# GLR1 (Glutathione reductase), Candida albicans

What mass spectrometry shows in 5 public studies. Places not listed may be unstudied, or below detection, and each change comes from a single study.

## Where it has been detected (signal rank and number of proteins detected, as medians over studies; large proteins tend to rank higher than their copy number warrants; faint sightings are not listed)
* cultured cells  no. 490 of 3600 (3 studies, 120 to 670)
* bone marrow-derived macrophages (Mus musculus with Candida albicans)  no. 840 of 9300 (1 study)

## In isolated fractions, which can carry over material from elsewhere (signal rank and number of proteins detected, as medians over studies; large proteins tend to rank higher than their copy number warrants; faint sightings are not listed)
* cultured cells, mitochondria  no. 290 of 2000 (1 study)

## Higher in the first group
* Lee medium vs YNB minimal medium, in Candida albicans SC5314 cells: 2.1x (n=4)